## Proteome of cultured human umbilical vein endothelial cells transfected with a control miRNA mimic (1 to 232 of 6519)

Primary human umbilical vein endothelial cells (HUVECs) were grown in endothelial growth medium with fetal bovine serum and transfected with a non-targeting control microRNA mimic. They are the baseline for studying miR-494-3p, a microRNA that rises during endoplasmic reticulum (ER) stress. Whole-cell protein was digested and measured by tandem mass tag labelling.

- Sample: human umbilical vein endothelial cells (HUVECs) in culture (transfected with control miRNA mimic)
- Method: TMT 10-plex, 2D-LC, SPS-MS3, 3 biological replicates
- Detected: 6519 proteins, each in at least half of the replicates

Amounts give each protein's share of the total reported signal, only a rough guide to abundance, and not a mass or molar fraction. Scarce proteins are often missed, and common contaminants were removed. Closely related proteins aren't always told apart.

- VIM Vimentin [P08670]	21000 ppm
- AHNAK Neuroblast differentiation-associated protein AHNAK [Q09666]	18000 ppm
- MYH9 Myosin-9 [P35579]	16000 ppm
- ENO1 Alpha-enolase [P06733]	11000 ppm
- FLNB Filamin-B [O75369]	9800 ppm
- FLNA Filamin-A [P21333]	8700 ppm
- GAPDH Glyceraldehyde-3-phosphate dehydrogenase [P04406]	8300 ppm
- HSPA5 Endoplasmic reticulum chaperone BiP [P11021]	7700 ppm
- PLEC Plectin [Q15149]	7200 ppm
- EEF2 Elongation factor 2 [P13639]	6600 ppm
- H4C1 Histone H4 [P62805]	6100 ppm
- PDIA3 Protein disulfide-isomerase A3 [P30101]	5800 ppm
- DYNC1H1 Cytoplasmic dynein 1 heavy chain 1 [Q14204]	5600 ppm
- HSPA8 Heat shock cognate 71 kDa protein [P11142]	4900 ppm
- P4HB Protein disulfide-isomerase [P07237]	4500 ppm
- LMNA Prelamin-A/C [P02545]	4400 ppm
- PPIA Peptidyl-prolyl cis-trans isomerase A [P62937]	4200 ppm
- SPTAN1 Spectrin alpha chain, non-erythrocytic 1 [Q13813]	4200 ppm
- TGM2 Protein-glutamine gamma-glutamyltransferase 2 [P21980]	4200 ppm
- HSP90B1 Endoplasmin [P14625]	4000 ppm
- TLN1 Talin-1 [Q9Y490]	3900 ppm
- PKM Pyruvate kinase PKM [P14618]	3800 ppm
- HSPD1 60 kDa heat shock protein, mitochondrial [P10809]	3700 ppm
- VCL Vinculin [P18206]	3500 ppm
- ANXA5 Annexin A5 [P08758]	3300 ppm
- TXNDC5 Thioredoxin domain-containing protein 5 [Q8NBS9]	3300 ppm
- CALR Calreticulin [P27797]	3300 ppm
- PFN1 Profilin-1 [P07737]	3100 ppm
- HSPB1 Heat shock protein beta-1 [P04792]	3100 ppm
- PRDX1 Peroxiredoxin-1 [Q06830]	3100 ppm
- CLTC Clathrin heavy chain 1 [Q00610]	3000 ppm
- CFL1 Cofilin-1 [P23528]	3000 ppm
- LDHB L-lactate dehydrogenase B chain [P07195]	3000 ppm
- SERPINH1 Serpin H1 [P50454]	3000 ppm
- NES Nestin [P48681]	3000 ppm
- LGALS1 Galectin-1 [P09382]	3000 ppm
- VCP Transitional endoplasmic reticulum ATPase [P55072]	2900 ppm
- IQGAP1 Ras GTPase-activating-like protein IQGAP1 [P46940]	2800 ppm
- MSN Moesin [P26038]	2800 ppm
- PGK1 Phosphoglycerate kinase 1 [P00558]	2800 ppm
- CKAP4 Cytoskeleton-associated protein 4 [Q07065]	2700 ppm
- LDHA L-lactate dehydrogenase A chain [P00338]	2700 ppm
- RPL10A Large ribosomal subunit protein uL1 [P62906]	2600 ppm
- NCL Nucleolin [P19338]	2600 ppm
- ANXA1 Annexin A1 [P04083]	2500 ppm
- ANXA2 Annexin A2 [P07355]	2500 ppm
- ITGB1 Integrin beta-1 [P05556]	2500 ppm
- SERPINE1 Plasminogen activator inhibitor 1 [P05121]	2400 ppm
- RPL7A Large ribosomal subunit protein eL8 [P62424]	2400 ppm
- ANXA6 Annexin A6 [P08133]	2400 ppm
- PRKDC DNA-dependent protein kinase catalytic subunit [P78527]	2400 ppm
- ATP5F1B ATP synthase F(1) complex subunit beta, mitochondrial [P06576]	2400 ppm
- MAP4 Microtubule-associated protein 4 [P27816]	2300 ppm
- ACTN1 Alpha-actinin-1 [P12814]	2300 ppm
- ATP5F1A ATP synthase F(1) complex subunit alpha, mitochondrial [P25705]	2300 ppm
- TPI1 Triosephosphate isomerase [P60174]	2300 ppm
- FN1 Fibronectin [P02751]	2300 ppm
- UBA1 Ubiquitin-like modifier-activating enzyme 1 [P22314]	2300 ppm
- SPTBN1 Spectrin beta chain, non-erythrocytic 1 [Q01082]	2200 ppm
- HSPA9 Stress-70 protein, mitochondrial [P38646]	2200 ppm
- RPS19 Small ribosomal subunit protein eS19 [P39019]	2200 ppm
- ACTN4 Alpha-actinin-4 [O43707]	2200 ppm
- ALDOA Fructose-bisphosphate aldolase A [P04075]	2200 ppm
- HNRNPK Heterogeneous nuclear ribonucleoprotein K [P61978]	2200 ppm
- CCT5 T-complex protein 1 subunit epsilon [P48643]	2100 ppm
- RRBP1 Ribosome-binding protein 1 [Q9P2E9]	2100 ppm
- TAGLN2 Transgelin-2 [P37802]	2100 ppm
- PDIA4 Protein disulfide-isomerase A4 [P13667]	2100 ppm
- MACF1 Microtubule-actin cross-linking factor 1, isoforms 1/2/3/4/5 [Q9UPN3]	2000 ppm
- MYL6 Myosin light polypeptide 6 [P60660]	2000 ppm
- HNRNPU Heterogeneous nuclear ribonucleoprotein U [Q00839]	2000 ppm
- MVP Major vault protein [Q14764]	2000 ppm
- THBS1 Thrombospondin-1 [P07996]	2000 ppm
- STIP1 Stress-induced-phosphoprotein 1 [P31948]	2000 ppm
- RPL4 Large ribosomal subunit protein uL4 [P36578]	1900 ppm
- CANX Calnexin [P27824]	1900 ppm
- PPIB Peptidyl-prolyl cis-trans isomerase B [P23284]	1900 ppm
- HSP90AB1 Heat shock protein HSP 90-beta [P08238]	1900 ppm
- MCAM Cell surface glycoprotein MUC18 [P43121]	1900 ppm
- SERBP1 SERPINE1 mRNA-binding protein 1 [Q8NC51]	1800 ppm
- PLS3 Plastin-3 [P13797]	1800 ppm
- HSPE1 10 kDa heat shock protein, mitochondrial [P61604]	1800 ppm
- RPL7 Large ribosomal subunit protein uL30 [P18124]	1800 ppm
- HYOU1 Hypoxia up-regulated protein 1 [Q9Y4L1]	1800 ppm
- GPI Glucose-6-phosphate isomerase [P06744]	1700 ppm
- RPL13 Large ribosomal subunit protein eL13 [P26373]	1700 ppm
- XRCC6 X-ray repair cross-complementing protein 6 [P12956]	1700 ppm
- GSTP1 Glutathione S-transferase P [P09211]	1700 ppm
- PATJ InaD-like protein [Q8NI35]	1700 ppm
- MYOF Myoferlin [Q9NZM1]	1700 ppm
- TXNRD1 Thioredoxin reductase 1, cytoplasmic [Q16881]	1600 ppm
- ANPEP Aminopeptidase N [P15144]	1600 ppm
- RPS11 Small ribosomal subunit protein uS17 [P62280]	1600 ppm
- EEF1G Elongation factor 1-gamma [P26641]	1600 ppm
- PRDX6 Peroxiredoxin-6 [P30041]	1600 ppm
- ACLY ATP-citrate synthase [P53396]	1600 ppm
- RPS3A Small ribosomal subunit protein eS1 [P61247]	1600 ppm
- CCT8 T-complex protein 1 subunit theta [P50990]	1600 ppm
- MAP1B Microtubule-associated protein 1B [P46821]	1600 ppm
- RPN1 Dolichyl-diphosphooligosaccharide--protein glycosyltransferase subunit 1 [P04843]	1600 ppm
- LRPPRC Leucine-rich PPR motif-containing protein, mitochondrial [P42704]	1600 ppm
- NPM1 Nucleophosmin [P06748]	1600 ppm
- RPL6 Large ribosomal subunit protein eL6 [Q02878]	1600 ppm
- FLNC Filamin-C [Q14315]	1500 ppm
- EIF4A1 Eukaryotic initiation factor 4A-I [P60842]	1500 ppm
- RPL23A Large ribosomal subunit protein uL23 [P62750]	1500 ppm
- CCT2 T-complex protein 1 subunit beta [P78371]	1500 ppm
- TALDO1 Transaldolase [P37837]	1500 ppm
- EPRS1 Bifunctional glutamate/proline--tRNA ligase [P07814]	1500 ppm
- CCT4 T-complex protein 1 subunit delta [P50991]	1500 ppm
- HDLBP Vigilin [Q00341]	1500 ppm
- RPS2 Small ribosomal subunit protein uS5 [P15880]	1500 ppm
- HSPG2 Basement membrane-specific heparan sulfate proteoglycan core protein [P98160]	1500 ppm
- H1-5 Histone H1.5 [P16401]	1500 ppm
- TCP1 T-complex protein 1 subunit alpha [P17987]	1500 ppm
- PGD 6-phosphogluconate dehydrogenase, decarboxylating [P52209]	1400 ppm
- MDH2 Malate dehydrogenase, mitochondrial [P40926]	1400 ppm
- CALU Calumenin [O43852]	1400 ppm
- PSAP Prosaposin [P07602]	1400 ppm
- RPLP2 Large ribosomal subunit protein P2 [P05387]	1400 ppm
- XRCC5 X-ray repair cross-complementing protein 5 [P13010]	1400 ppm
- RPS3 Small ribosomal subunit protein uS3 [P23396]	1400 ppm
- PFKP ATP-dependent 6-phosphofructokinase, platelet type [Q01813]	1400 ppm
- RACK1 Small ribosomal subunit protein RACK1 [P63244]	1400 ppm
- WDR1 WD repeat-containing protein 1 [O75083]	1400 ppm
- COPA Coatomer subunit alpha [P53621]	1400 ppm
- BCAP31 B-cell receptor-associated protein 31 [P51572]	1400 ppm
- KTN1 Kinectin [Q86UP2]	1400 ppm
- RPL18A Large ribosomal subunit protein eL20 [Q02543]	1400 ppm
- CALD1 Caldesmon [Q05682]	1400 ppm
- PDCD6IP Programmed cell death 6-interacting protein [Q8WUM4]	1400 ppm
- CCN1 CCN family member 1 [O00622]	1400 ppm
- PLOD2 Procollagen-lysine,2-oxoglutarate 5-dioxygenase 2 [O00469]	1300 ppm
- HNRNPA2B1 Heterogeneous nuclear ribonucleoproteins A2/B1 [P22626]	1300 ppm
- TKT Transketolase [P29401]	1300 ppm
- HSPA4 Heat shock 70 kDa protein 4 [P34932]	1300 ppm
- RPS18 Small ribosomal subunit protein uS13 [P62269]	1300 ppm
- CCT7 T-complex protein 1 subunit eta [Q99832]	1300 ppm
- RPL15 Large ribosomal subunit protein eL15 [P61313]	1300 ppm
- TUBB Tubulin beta chain [P07437]	1300 ppm
- RPS4X Small ribosomal subunit protein eS4, X isoform [P62701]	1300 ppm
- RPL3 Large ribosomal subunit protein uL3 [P39023]	1300 ppm
- TMSB4X Thymosin beta-4 [P62328]	1300 ppm
- RAN GTP-binding nuclear protein Ran [P62826]	1300 ppm
- HNRNPM Heterogeneous nuclear ribonucleoprotein M [P52272]	1300 ppm
- GSTO1 Glutathione S-transferase omega-1 [P78417]	1300 ppm
- SSB Lupus La protein [P05455]	1200 ppm
- COPB2 Coatomer subunit beta' [P35606]	1200 ppm
- CAP1 Adenylyl cyclase-associated protein 1 [Q01518]	1200 ppm
- HADHA Trifunctional enzyme subunit alpha, mitochondrial [P40939]	1200 ppm
- CS Citrate synthase, mitochondrial [O75390]	1200 ppm
- VDAC1 Non-selective voltage-gated ion channel VDAC1 [P21796]	1200 ppm
- VWF von Willebrand factor [P04275]	1200 ppm
- TPM4 Tropomyosin alpha-4 chain [P67936]	1200 ppm
- GDI2 Rab GDP dissociation inhibitor beta [P50395]	1200 ppm
- RPS6 Small ribosomal subunit protein eS6 [P62753]	1200 ppm
- CALM1 Calmodulin [P62158]	1200 ppm
- CLIC1 Chloride intracellular channel protein 1 [O00299]	1200 ppm
- YWHAE 14-3-3 protein epsilon [P62258]	1200 ppm
- MYH10 Myosin-10 [P35580]	1200 ppm
- PSMD2 26S proteasome non-ATPase regulatory subunit 2 [Q13200]	1200 ppm
- ARHGDIB Rho GDP-dissociation inhibitor 2 [P52566]	1200 ppm
- GANAB Neutral alpha-glucosidase AB [Q14697]	1100 ppm
- YARS1 Tyrosine--tRNA ligase, cytoplasmic [P54577]	1100 ppm
- CAVIN1 Caveolae-associated protein 1 [Q6NZI2]	1100 ppm
- PRDX2 Peroxiredoxin-2 [P32119]	1100 ppm
- FASN Fatty acid synthase [P49327]	1100 ppm
- RCN1 Reticulocalbin-1 [Q15293]	1100 ppm
- PSMC3 26S proteasome regulatory subunit 6A [P17980]	1100 ppm
- SND1 Staphylococcal nuclease domain-containing protein 1 [Q7KZF4]	1100 ppm
- TXN Thioredoxin [P10599]	1100 ppm
- CCT3 T-complex protein 1 subunit gamma [P49368]	1100 ppm
- VAT1 Synaptic vesicle membrane protein VAT-1 homolog [Q99536]	1100 ppm
- HSPH1 Heat shock protein 105 kDa [Q92598]	1100 ppm
- PRKCSH Glucosidase 2 subunit beta [P14314]	1100 ppm
- RPL5 Large ribosomal subunit protein uL18 [P46777]	1100 ppm
- YWHAZ 14-3-3 protein zeta/delta [P63104]	1100 ppm
- SFPQ Splicing factor, proline- and glutamine-rich [P23246]	1100 ppm
- CTNNA1 Catenin alpha-1 [P35221]	1100 ppm
- ZYX Zyxin [Q15942]	1000 ppm
- AKAP12 A-kinase anchor protein 12 [Q02952]	1000 ppm
- CD9 CD9 antigen [P21926]	1000 ppm
- RPS9 Small ribosomal subunit protein uS4 [P46781]	1000 ppm
- SYNCRIP Heterogeneous nuclear ribonucleoprotein Q [O60506]	1000 ppm
- TAGLN Transgelin [Q01995]	1000 ppm
- COPB1 Coatomer subunit beta [P53618]	1000 ppm
- EIF4G1 Eukaryotic translation initiation factor 4 gamma 1 [Q04637]	1000 ppm
- RARS1 Arginine--tRNA ligase, cytoplasmic [P54136]	1000 ppm
- EHD1 EH domain-containing protein 1 [Q9H4M9]	1000 ppm
- ENG Endoglin [P17813]	1000 ppm
- FSCN1 Fascin [Q16658]	1000 ppm
- CAND1 Cullin-associated NEDD8-dissociated protein 1 [Q86VP6]	990 ppm
- SNRNP200 U5 small nuclear ribonucleoprotein 200 kDa helicase [O75643]	990 ppm
- HSP90AA1 Heat shock protein HSP 90-alpha [P07900]	980 ppm
- IGF2BP3 Insulin-like growth factor 2 mRNA-binding protein 3 [O00425]	980 ppm
- GOT2 Aspartate aminotransferase, mitochondrial [P00505]	980 ppm
- EEF1B2 Elongation factor 1-beta [P24534]	980 ppm
- ILF3 Interleukin enhancer-binding factor 3 [Q12906]	980 ppm
- ARPC2 Actin-related protein 2/3 complex subunit 2 [O15144]	980 ppm
- RPL11 Large ribosomal subunit protein uL5 [P62913]	980 ppm
- LRRC59 Leucine-rich repeat-containing protein 59 [Q96AG4]	970 ppm
- PA2G4 Proliferation-associated protein 2G4 [Q9UQ80]	960 ppm
- AHCY Adenosylhomocysteinase [P23526]	960 ppm
- EIF3A Eukaryotic translation initiation factor 3 subunit A [Q14152]	960 ppm
- UCHL1 Ubiquitin carboxyl-terminal hydrolase isozyme L1 [P09936]	950 ppm
- SLC25A3 Solute carrier family 25 member 3 [Q00325]	950 ppm
- PDIA6 Protein disulfide-isomerase A6 [Q15084]	950 ppm
- G6PD Glucose-6-phosphate 1-dehydrogenase [P11413]	940 ppm
- TPR Nucleoprotein TPR [P12270]	940 ppm
- LASP1 LIM and SH3 domain protein 1 [Q14847]	930 ppm
- EEA1 Early endosome antigen 1 [Q15075]	930 ppm
- FHL2 Four and a half LIM domains protein 2 [Q14192]	930 ppm
- MARCKS Myristoylated alanine-rich C-kinase substrate [P29966]	920 ppm
- PNP Purine nucleoside phosphorylase [P00491]	910 ppm
- TUFM Elongation factor Tu, mitochondrial [P49411]	910 ppm
- DHX9 ATP-dependent RNA helicase A [Q08211]	910 ppm
- KPNB1 Importin subunit beta-1 [Q14974]	910 ppm
- HNRNPD Heterogeneous nuclear ribonucleoprotein D0 [Q14103]	900 ppm
- NUDC Nuclear migration protein nudC [Q9Y266]	890 ppm
- RPL9 Large ribosomal subunit protein uL6 [P32969]	890 ppm
- VDAC2 Non-selective voltage-gated ion channel VDAC2 [P45880]	890 ppm
- MTHFD1 C-1-tetrahydrofolate synthase, cytoplasmic [P11586]	880 ppm
- PSMD11 26S proteasome non-ATPase regulatory subunit 11 [O00231]	880 ppm
- PTMA Prothymosin alpha [P06454]	880 ppm
- PSMC2 26S proteasome regulatory subunit 7 [P35998]	880 ppm
- PSMA1 Proteasome subunit alpha type-1 [P25786]	860 ppm
- KIF5B Kinesin-1 heavy chain [P33176]	860 ppm
- RPS13 Small ribosomal subunit protein uS15 [P62277]	850 ppm
- SEC31A Protein transport protein Sec31A [O94979]	850 ppm
- ILF2 Interleukin enhancer-binding factor 2 [Q12905]	850 ppm
- EHD2 EH domain-containing protein 2 [Q9NZN4]	850 ppm
- AHNAK2 Protein AHNAK2 [Q8IVF2]	840 ppm

Cytoskeletal and adhesion proteins lead the list, among them vimentin, AHNAK, non-muscle myosin-9, filamins, plectin, talin and vinculin, as expected for spread, migratory endothelial cells. ER-lumen chaperones and folding enzymes (BiP, PDIA3, protein disulfide-isomerase, endoplasmin, calreticulin, serpin H1) also rank high, as do transglutaminase 2 and plasminogen activator inhibitor 1, which endothelial cells make in quantity. Values are each protein's share of the total measured intensity, not absolute amounts. The three replicates are separate cultures of one commercial HUVEC stock, not cells from independent donors. These cells were transfected, so lipofection may itself slightly perturb the proteome compared with untreated cells.